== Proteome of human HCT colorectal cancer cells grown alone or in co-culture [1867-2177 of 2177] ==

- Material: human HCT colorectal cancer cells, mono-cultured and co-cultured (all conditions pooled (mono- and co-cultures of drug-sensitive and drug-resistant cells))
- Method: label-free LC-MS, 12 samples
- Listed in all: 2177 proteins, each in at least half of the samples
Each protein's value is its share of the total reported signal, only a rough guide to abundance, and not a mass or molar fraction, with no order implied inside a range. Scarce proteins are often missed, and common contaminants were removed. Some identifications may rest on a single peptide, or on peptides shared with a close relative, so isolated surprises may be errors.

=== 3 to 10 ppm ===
- AARSD1
- ACAD9
- ADI1
- AGPAT5
- ALDH3A2
- AMPD2
- ANKRD34B
- AP2S1
- APIP
- ARL6IP4
- ARL6IP5
- ATAD3B
- ATG3
- ATP6V0A1
- BABAM1
- BCAS2
- BID
- BLVRA
- BROX
- BUD31
- CASP7
- CBFB
- CCAR1
- CDK11A
- CEBPZ
- CHMP4B
- CKS2
- CLIC5
- CNIH4
- CNP
- CNPY2
- COMMD3
- CPSF3
- CSTF1
- CTDP1
- CTNNA2
- CUL1
- CUL3
- CWC15
- DBNL
- DCAF13
- DCTD
- DENR
- DERL1
- DHFR
- DIMT1
- DNAJA3
- DNAJB11
- DNMT1
- DPP7
- DVL2
- ECPAS
- EDRF1
- EIF4G3
- ENDOG
- ERLIN1
- ERRFI1
- ESF1
- ESYT1
- FAM162A
- FAM98A
- FECH
- FKBP10
- FNTA
- GBE1
- GCSH
- GEMIN4
- GLTP
- GMFB
- GNB1
- GON7
- GPHN
- GRPEL2
- GSTZ1
- GTF2E1
- GTF2I
- HACD3
- HADH
- HBS1L
- HDHD5
- HINT2
- HMGCL
- HNRNPLL
- HSD17B11
- HSDL1
- HSPBP1
- IKBKG
- JMJD6
- KLC2
- KPNA4
- LHPP
- LRP1
- MAD2L1
- MAK16
- MAP2K2
- MAPK3
- METTL5
- MFN1
- MLF2
- MOGS
- MPHOSPH10
- MPST
- MRPL11
- MRPL15
- MRPL18
- MRPL23
- MRPL24
- MRPL37
- MRPL44
- MRPS18A
- MRPS31
- MRPS5
- MRPS9
- MT1F
- MTX2
- MYO1E
- NACA4P
- NCDN
- NCOA5
- NDUFA10
- NDUFB11
- NDUFV1
- NELFCD
- NFYC
- NHLRC2
- NIF3L1
- NIT2
- NKRF
- NME3
- NSA2
- NT5C2
- NUP43
- NUP62
- OGFR
- PCDHGA11
- PCYT1A
- PELO
- PFAS
- PGM2
- PGM3
- PGRMC2
- PITRM1
- PLCG2
- PLPBP
- PNO1
- POLR1D
- POLR2C
- PPIG
- PRCP
- PRKACA
- PRKRA
- PRPF38B
- PRPF6
- PRPSAP1
- PTPN11
- PTRH2
- PWP1
- RAC2
- RAP2B
- RBM10
- RBM17
- RBM25
- RBM26
- RCL1
- RCN2
- REEP5
- RFC3
- RGL3
- RLIG1
- RNASET2
- ROBO1
- RPIA
- RPRD1A
- RPUSD2
- RRP1B
- RTF1
- RTN3
- SAV1
- SCARB2
- SEC61G
- SEPTIN10
- SF3B5
- SLC25A10
- SLC4A1AP
- SMAD3
- SMN1
- SNRNP40
- SPATS2
- SPATS2L
- SSBP1
- STARD9
- STAT3
- STK4
- SUPT5H
- TACO1
- TBC1D15
- TBRG4
- THOC3
- TIMM50
- TMED5
- TMEM258
- TMEM43
- TPD52L1
- TRIM21
- TRMT1
- TSEN34
- TSTD1
- TTC1
- TTC19
- TUBG1
- UBE2E2
- UBE2S
- UBE2T
- UBE2V2
- UCK2
- URM1
- UROD
- USP39
- VIM
- VPS36
- VPS4A
- VWA3B
- WDR18
- WDR26
- WDR45B
- WDR75
- YBEY
- ZFAND1
- ZMPSTE24
- ZNF622
- ZNF706

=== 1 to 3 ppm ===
- AAAS
- ACSF3
- AKT1S1
- ARIH1
- C11orf68
- C9JAW5 – HIG1 domain-containing protein
- CAVIN1
- CD2BP2
- CDK4
- CDKN2AIPNL
- CKAP5
- COA7
- CPSF2
- CSK
- CTNNBL1
- DCPS
- DNASE2
- EIF2B2
- EXOSC8
- FAHD1
- GNPAT
- HDDC2
- HSP90AB2P
- ITGA2
- KAT6A
- KDELR1
- KIF20B
- LMTK2
- LYAR
- LYPLA1
- MECP2
- MKI67
- MMS19
- MRPL21
- MRPS11
- MRPS17
- MT-ND4
- NDUFB6
- NLE1
- NTMT1
- NUDT1
- OSBPL8
- PARP4
- POR
- PPP1R9B
- PRKAR2A
- PTRH1
- RAD21
- RANBP9
- RIN1
- RMDN1
- RPP38
- RPTOR
- SCAF8
- SCAMP1
- SEH1L
- SMC3
- SSR3
- STXBP2
- TMEM161A
- TMEM70
- TNPO2
- TP53BP1
- UHRF1
- UQCR11
- UTP4
- VSIG1
- WDR55
- XPOT
- YARS2
- ZPR1
- ZW10

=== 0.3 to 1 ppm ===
- AUP1
- COG5
- GID8
- NUP133
- PRCC
- PTGR1
- PUM3

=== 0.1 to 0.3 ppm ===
- ACACA